**spd2 (S-phase delaying protein 2), Schizosaccharomyces pombe**

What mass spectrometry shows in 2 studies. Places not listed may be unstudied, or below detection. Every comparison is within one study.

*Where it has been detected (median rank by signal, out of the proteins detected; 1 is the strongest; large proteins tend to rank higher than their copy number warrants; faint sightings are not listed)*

• cultured cells [no. 1100 of 2400 (1 study)]

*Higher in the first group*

• Schizosaccharomyces pombe whole-cell lysates | phosphate-free medium for 8 h vs before starvation | 2.4x
• Schizosaccharomyces pombe whole-cell lysates | phosphate-free medium for 12 h vs before starvation | 2.6x
• Schizosaccharomyces pombe whole-cell lysates | phosphate-free medium for 24 h vs before starvation | 3.3x

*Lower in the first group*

• fission yeast p41-nmt1:slp1 cells grown in EMM | thiamine (3 h, slp1 repression) vs no thiamine (3 h) | 2x (n=4)
• fission yeast p41-nmt1:slp1 cells grown in EMM | thiamine (4 h, slp1 repression) vs 0 h | 2.3x (n=4)
• fission yeast p41-nmt1:slp1 cells grown in EMM | thiamine (5 h, slp1 repression) vs 0 h | 2.5x (n=4)
• fission yeast p41-nmt1:slp1 cells grown in EMM | thiamine (6 h, slp1 repression) vs 0 h | 2.8x (n=4)